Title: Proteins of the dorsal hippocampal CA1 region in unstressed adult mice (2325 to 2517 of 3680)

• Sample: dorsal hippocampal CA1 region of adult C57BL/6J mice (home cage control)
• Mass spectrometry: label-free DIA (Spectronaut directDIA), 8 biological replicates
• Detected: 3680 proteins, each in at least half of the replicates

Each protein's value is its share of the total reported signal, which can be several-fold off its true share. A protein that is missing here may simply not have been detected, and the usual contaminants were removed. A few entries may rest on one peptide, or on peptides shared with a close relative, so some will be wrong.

• Ccz1 Vacuolar fusion protein CCZ1 homolog [Q8C1Y8]  31 ppm
• Reep2 Receptor expression-enhancing protein 2 [Q8VCD6]  31 ppm
• Rcc2 Protein RCC2 [Q8BK67]  31 ppm
• Marcksl1 MARCKS-related protein [P28667]  31 ppm
• Clstn1 Calsyntenin-1 [Q9EPL2]  31 ppm
• Hccs Holocytochrome c-type synthase [P53702]  31 ppm
• Ttc9b Tetratricopeptide repeat protein 9B [Q9D6E4]  31 ppm
• Nell2 Protein kinase C-binding protein NELL2 [Q61220]  31 ppm
• Rcn2 Reticulocalbin-2 [Q8BP92]  31 ppm
• Scfd1 Sec1 family domain-containing protein 1 [Q8BRF7]  30 ppm
• Sart3 Spliceosome associated factor 3, U4/U6 recycling protein [Q9JLI8]  30 ppm
• Coq9 Ubiquinone biosynthesis protein COQ9, mitochondrial [Q8K1Z0]  30 ppm
• Daam1 Disheveled-associated activator of morphogenesis 1 [Q8BPM0]  30 ppm
• Magi2 Membrane-associated guanylate kinase, WW and PDZ domain-containing protein 2 [Q9WVQ1]  30 ppm
• Ttc1 Tetratricopeptide repeat protein 1 [Q91Z38]  30 ppm
• Vti1b Vesicle transport through interaction with t-SNAREs homolog 1B [O88384]  30 ppm
• Lzic Protein LZIC [Q8K3C3]  30 ppm
• Vcam1 Vascular cell adhesion protein 1 [P29533]  30 ppm
• Daam2 Disheveled-associated activator of morphogenesis 2 [Q80U19]  30 ppm
• Acp6 Lysophosphatidic acid phosphatase type 6 [Q8BP40]  30 ppm
• Timm10 Mitochondrial import inner membrane translocase subunit Tim10 [P62073]  30 ppm
• Cstb Cystatin-B [Q62426]  30 ppm
• Mlc1 Membrane protein MLC1 [Q8VHK5]  30 ppm
• Efr3a Protein EFR3 homolog A [Q8BG67]  30 ppm
• Trhde Thyrotropin-releasing hormone-degrading ectoenzyme [Q8K093]  30 ppm
• Trappc9 Trafficking protein particle complex subunit 9 [Q3U0M1]  30 ppm
• Hnrnpa0 Heterogeneous nuclear ribonucleoprotein A0 [Q9CX86]  30 ppm
• Ciapin1 Anamorsin [Q8WTY4]  30 ppm
• Ank1 Ankyrin-1 [Q02357]  30 ppm
• Hpx Hemopexin [Q91X72]  30 ppm
• Bola2 BolA-like protein 2 [Q8BGS2]  30 ppm
• Rae1 mRNA export factor [Q8C570]  30 ppm
• Snx6 Sorting nexin-6 [Q6P8X1]  30 ppm
• Tln1 Talin-1 [P26039]  30 ppm
• Tmco1 Calcium load-activated calcium channel [Q921L3]  30 ppm
• Me2 NAD-dependent malic enzyme, mitochondrial [Q99KE1]  30 ppm
• Atp2c1 Calcium-transporting ATPase type 2C member 1 [Q80XR2]  30 ppm
• Wipi2 WD repeat domain phosphoinositide-interacting protein 2 [Q80W47]  30 ppm
• Neo1 Neogenin [P97798]  30 ppm
• Timm10b Mitochondrial import inner membrane translocase subunit Tim10 B [Q9WV96]  30 ppm
• Rab8a Ras-related protein Rab-8A [P55258]  30 ppm
• Agpat5 1-acyl-sn-glycerol-3-phosphate acyltransferase epsilon [Q9D1E8]  29 ppm
• Tppp3 Tubulin polymerization-promoting protein family member 3 [Q9CRB6]  29 ppm
• Serbp1 SERPINE1 mRNA-binding protein 1 [Q9CY58]  29 ppm
• Pgam2 Phosphoglycerate mutase 2 [O70250]  29 ppm
• Map2k6 Dual specificity mitogen-activated protein kinase kinase 6 [P70236]  29 ppm
• Gfod1 Glucose-fructose oxidoreductase domain-containing protein 1 [Q3UHD2]  29 ppm
• Gnpda2 Glucosamine-6-phosphate deaminase 2 [Q9CRC9]  29 ppm
• Slc16a1 Monocarboxylate transporter 1 [P53986]  29 ppm
• Idi1 Isopentenyl-diphosphate Delta-isomerase 1 [P58044]  29 ppm
• Abraxas2 BRISC complex subunit Abraxas 2 [Q3TCJ1]  29 ppm
• Lpcat4 Lysophospholipid acyltransferase LPCAT4 [Q6NVG1]  29 ppm
• Pitrm1 Presequence protease, mitochondrial [Q8K411]  29 ppm
• Itgb1 Integrin beta-1 [P09055]  29 ppm
• Carm1 Histone-arginine methyltransferase CARM1 [Q9WVG6]  29 ppm
• Nt5c2 Cytosolic purine 5'-nucleotidase [Q3V1L4]  29 ppm
• Sparcl1 SPARC-like protein 1 [P70663]  29 ppm
• Prps2 Ribose-phosphate pyrophosphokinase 2 [Q9CS42]  29 ppm
• Ckap4 Cytoskeleton-associated protein 4 [Q8BMK4]  29 ppm
• Col4a2 Collagen alpha-2(IV) chain [P08122]  29 ppm, detected in 6 of 8
• Ermp1 Endoplasmic reticulum metallopeptidase 1 [Q3UVK0]  29 ppm
• Cers1 Ceramide synthase 1 [P27545]  29 ppm
• Tspan9 Tetraspanin-9 [Q8BJU2]  29 ppm
• Tnfaip8l3 Tumor necrosis factor alpha-induced protein 8-like protein 3 [Q3TBL6]  29 ppm
• Gclm Glutamate--cysteine ligase regulatory subunit [O09172]  29 ppm
• Ildr2 Immunoglobulin-like domain-containing receptor 2 [B5TVM2]  29 ppm
• Timm22 Mitochondrial import inner membrane translocase subunit Tim22 [Q9CQ85]  29 ppm
• Aip AH receptor-interacting protein [O08915]  29 ppm
• Adissp Adipose-secreted signaling protein [Q9D1K7]  29 ppm, detected in 7 of 8
• Ttr Transthyretin [P07309]  29 ppm
• Gmds GDP-mannose 4,6 dehydratase [Q8K0C9]  29 ppm
• Manf Mesencephalic astrocyte-derived neurotrophic factor [Q9CXI5]  29 ppm
• Pin1 Peptidyl-prolyl cis-trans isomerase NIMA-interacting 1 [Q9QUR7]  29 ppm
• Chmp1a Charged multivesicular body protein 1a [Q921W0]  29 ppm
• Wdr44 WD repeat-containing protein 44 [Q6NVE8]  29 ppm
• Nucb1 Nucleobindin-1 [Q02819]  29 ppm
• Ndufaf4 NADH dehydrogenase [ubiquinone] 1 alpha subcomplex assembly factor 4 [Q9D1H6]  29 ppm
• Slc1a1 Excitatory amino acid transporter 3 [P51906]  29 ppm
• Trnt1 CCA tRNA nucleotidyltransferase 1, mitochondrial [Q8K1J6]  28 ppm
• Mapk8ip3 C-Jun-amino-terminal kinase-interacting protein 3 [Q9ESN9]  28 ppm
• Aimp2 Aminoacyl tRNA synthase complex-interacting multifunctional protein 2 [Q8R010]  28 ppm
• Nlrx1 NLR family member X1 [Q3TL44]  28 ppm
• Tmed2 Transmembrane emp24 domain-containing protein 2 [Q9R0Q3]  28 ppm
• Srsf10 Serine/arginine-rich splicing factor 10 [Q9R0U0]  28 ppm
• Slc9a1 Sodium/hydrogen exchanger 1 [Q61165]  28 ppm
• Mtap S-methyl-5'-thioadenosine phosphorylase [Q9CQ65]  28 ppm
• Lnpk Endoplasmic reticulum junction formation protein lunapark [Q7TQ95]  28 ppm
• Cdh11 Cadherin-11 [P55288]  28 ppm
• Cacng2 Voltage-dependent calcium channel gamma-2 subunit [O88602]  28 ppm
• Sbds Ribosome maturation protein SBDS [P70122]  28 ppm
• Shroom2 Protein Shroom2 [A2ALU4]  28 ppm
• Plin3 Perilipin-3 [Q9DBG5]  28 ppm
• Dnajb4 DnaJ homolog subfamily B member 4 [Q9D832]  28 ppm
• Tjp1 Tight junction protein 1 [P39447]  28 ppm
• Ilk Scaffold protein ILK [O55222]  28 ppm
• Ppp2r5b Serine/threonine-protein phosphatase 2A 56 kDa regulatory subunit beta isoform [Q6PD28]  28 ppm
• Apool MICOS complex subunit Mic27 [Q78IK4]  28 ppm
• Dock9 Dedicator of cytokinesis protein 9 [Q8BIK4]  28 ppm
• Urod Uroporphyrinogen decarboxylase [P70697]  28 ppm
• Ipo9 Importin-9 [Q91YE6]  28 ppm
• Gtf2i General transcription factor II-I [Q9ESZ8]  28 ppm
• Snrnp200 U5 small nuclear ribonucleoprotein 200 kDa helicase [Q6P4T2]  28 ppm
• Stx8 Syntaxin-8 [O88983]  28 ppm
• Rab4a Ras-related protein Rab-4A [P56371]  28 ppm
• Zranb2 Zinc finger Ran-binding domain-containing protein 2 [Q9R020]  28 ppm
• Abcb7 Iron-sulfur clusters transporter ABCB7, mitochondrial [Q61102]  28 ppm
• Eif4g1 Eukaryotic translation initiation factor 4 gamma 1 [Q6NZJ6]  28 ppm
• Ctsa Lysosomal protective protein [P16675]  28 ppm
• Ndel1 Nuclear distribution protein nudE-like 1 [Q9ERR1]  27 ppm
• Golt1b Vesicle transport protein GOT1B [Q9CR60]  27 ppm
• Emc8 ER membrane protein complex subunit 8 [O70378]  27 ppm
• Dip2b Disco-interacting protein 2 homolog B [Q3UH60]  27 ppm
• Acadsb Short/branched chain specific acyl-CoA dehydrogenase, mitochondrial [Q9DBL1]  27 ppm
• Ppp1r2 Protein phosphatase inhibitor 2 [Q9DCL8]  27 ppm
• Fcsk L-fucose kinase [Q7TMC8]  27 ppm
• Gnb4 Guanine nucleotide-binding protein subunit beta-4 [P29387]  27 ppm
• Snrpa1 U2 small nuclear ribonucleoprotein A' [P57784]  27 ppm
• Bcr Breakpoint cluster region protein [Q6PAJ1]  27 ppm
• Dlgap2 Disks large-associated protein 2 [Q8BJ42]  27 ppm
• Mboat7 Membrane-bound acylglycerophosphatidylinositol O-acyltransferase MBOAT7 [Q8CHK3]  27 ppm
• Mon2 Protein MON2 homolog [Q80TL7]  27 ppm
• Ddx46 Probable ATP-dependent RNA helicase DDX46 [Q569Z5]  27 ppm
• F8a1 40-kDa huntingtin-associated protein [Q00558]  27 ppm
• Grip1 Glutamate receptor-interacting protein 1 [Q925T6]  27 ppm
• Eif3l Eukaryotic translation initiation factor 3 subunit L [Q8QZY1]  27 ppm
• Drg1 Developmentally-regulated GTP-binding protein 1 [P32233]  27 ppm
• Lrpap1 Alpha-2-macroglobulin receptor-associated protein [P55302]  27 ppm
• Cdh13 Cadherin-13 [Q9WTR5]  27 ppm
• Cars1 Cysteine--tRNA ligase, cytoplasmic [Q9ER72]  27 ppm
• Ado 2-aminoethanethiol dioxygenase [Q6PDY2]  27 ppm
• Drap1 Dr1-associated corepressor [Q9D6N5]  27 ppm
• Nrbp1 Nuclear receptor-binding protein [Q99J45]  27 ppm
• Safb Scaffold attachment factor B1 [D3YXK2]  27 ppm
• Stk38l Serine/threonine-protein kinase 38-like [Q7TSE6]  27 ppm
• Abcf2 ATP-binding cassette sub-family F member 2 [Q99LE6]  27 ppm
• Slc39a10 Zinc transporter ZIP10 [Q6P5F6]  27 ppm
• Nol3 Nucleolar protein 3 [Q9D1X0]  27 ppm
• Xkr4 XK-related protein 4 [Q5GH67]  27 ppm
• Ncln BOS complex subunit NCLN [Q8VCM8]  27 ppm
• Arfgef3 Brefeldin A-inhibited guanine nucleotide-exchange protein 3 [Q3UGY8]  27 ppm
• Flii Protein flightless-1 homolog [Q9JJ28]  27 ppm
• Tomm40l Mitochondrial import receptor subunit TOM40B [Q9CZR3]  27 ppm
• Eps15 Epidermal growth factor receptor substrate 15 [P42567]  27 ppm
• Ca14 Carbonic anhydrase 14 [Q9WVT6]  27 ppm
• Nudt16 U8 snoRNA-decapping enzyme [Q6P3D0]  27 ppm
• Cd38 ADP-ribosyl cyclase/cyclic ADP-ribose hydrolase 1 [P56528]  26 ppm
• Rras Ras-related protein R-Ras [P10833]  26 ppm, detected in 7 of 8
• Micu1 Calcium uptake protein 1, mitochondrial [Q8VCX5]  26 ppm
• Dagla Diacylglycerol lipase-alpha [Q6WQJ1]  26 ppm
• Dmd Dystrophin [P11531]  26 ppm
• Arhgap32 Rho GTPase-activating protein 32 [Q811P8]  26 ppm
• Ppp4r4 Serine/threonine-protein phosphatase 4 regulatory subunit 4 [Q8C0Y0]  26 ppm
• Uchl3 Ubiquitin carboxyl-terminal hydrolase isozyme L3 [Q9JKB1]  26 ppm
• Grcc10 Protein C10 [O35127]  26 ppm
• Capn1 Calpain-1 catalytic subunit [O35350]  26 ppm
• Prkaa2 5'-AMP-activated protein kinase catalytic subunit alpha-2 [Q8BRK8]  26 ppm
• Mark1 Serine/threonine-protein kinase MARK1 [Q8VHJ5]  26 ppm
• Trim32 E3 ubiquitin-protein ligase TRIM32 [Q8CH72]  26 ppm
• Cx3cl1 Fractalkine [O35188]  26 ppm
• Galk1 Galactokinase [Q9R0N0]  26 ppm
• Cygb Cytoglobin [Q9CX80]  26 ppm
• Ubqln4 Ubiquilin-4 [Q99NB8]  26 ppm
• Apba1 Amyloid-beta A4 precursor protein-binding family A member 1 [B2RUJ5]  26 ppm
• Anp32b Acidic leucine-rich nuclear phosphoprotein 32 family member B [Q9EST5]  26 ppm
• Q91V76 Ester hydrolase C11orf54 homolog  26 ppm
• Sdcbp Syntenin-1 [O08992]  26 ppm
• Ppih Peptidyl-prolyl cis-trans isomerase H [Q9D868]  26 ppm
• Apba2 Amyloid-beta A4 precursor protein-binding family A member 2 [P98084]  26 ppm
• Timm8a1 Mitochondrial import inner membrane translocase subunit Tim8 A [Q9WVA2]  26 ppm
• Oscp1 Protein OSCP1 [Q8BHW2]  26 ppm
• Mrps23 Small ribosomal subunit protein mS23 [Q8VE22]  26 ppm
• Asap2 Arf-GAP with SH3 domain, ANK repeat and PH domain-containing protein 2 [Q7SIG6]  26 ppm
• Prepl Prolyl endopeptidase-like [Q8C167]  26 ppm
• Bpgm Bisphosphoglycerate mutase [P15327]  26 ppm
• Kcnj6 G protein-activated inward rectifier potassium channel 2 [P48542]  26 ppm
• Acin1 Apoptotic chromatin condensation inducer in the nucleus [Q9JIX8]  26 ppm
• Chmp7 Charged multivesicular body protein 7 [Q8R1T1]  26 ppm
• Wdr91 WD repeat-containing protein 91 [Q7TMQ7]  26 ppm
• Banf1 Barrier-to-autointegration factor [O54962]  26 ppm
• Ssbp1 Single-stranded DNA-binding protein, mitochondrial [Q9CYR0]  26 ppm
• Atxn2l Ataxin-2-like protein [Q7TQH0]  26 ppm
• Letmd1 LETM1 domain-containing protein 1 [Q924L1]  26 ppm
• Nisch Nischarin [Q80TM9]  26 ppm
• Cope Coatomer subunit epsilon [O89079]  26 ppm
• Elp1 Elongator complex protein 1 [Q7TT37]  26 ppm
• Raly RNA-binding protein Raly [Q64012]  26 ppm
• Eml1 Echinoderm microtubule-associated protein-like 1 [Q05BC3]  25 ppm
• Aarsd1 Alanyl-tRNA editing protein Aarsd1 [Q3THG9]  25 ppm
• Qki KH domain-containing RNA-binding protein QKI [Q9QYS9]  25 ppm
• Gldc Glycine dehydrogenase (decarboxylating), mitochondrial [Q91W43]  25 ppm
• Scyl2 SCY1-like protein 2 [Q8CFE4]  25 ppm
• Srsf5 Serine/arginine-rich splicing factor 5 [O35326]  25 ppm
• Atg4b Cysteine protease ATG4B [Q8BGE6]  25 ppm